# DCTN5 (Dynactin subunit 5), Sus scrofa

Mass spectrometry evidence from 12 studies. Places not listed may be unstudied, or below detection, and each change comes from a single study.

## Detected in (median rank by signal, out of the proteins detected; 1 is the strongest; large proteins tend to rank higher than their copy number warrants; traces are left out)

* pancreas — #2400 of 6500 (2 studies, 2300 to 2400)
* lung — #2100 of 4600 (1 study)
* stomach pylorus — #1700 of 3000 (1 study)
* artery — #1500 of 2100 (1 study)
* caudate nucleus — #2400 of 5100 (1 study)
* pituitary gland — #2600 of 6400 (1 study)
* cerebral cortex — #2300 of 4600 (1 study)
* duodenum — #2100 of 3500 (1 study)
* lung — #2800 of 6100 (1 study)
* endometrium — #2800 of 5100 (1 study)
* liver — #3200 of 5600 (1 study)
* longissimus dorsi muscle — #3100 of 5100 (1 study)
* pancreatic ductal organoids — #5200 of 8300 (1 study)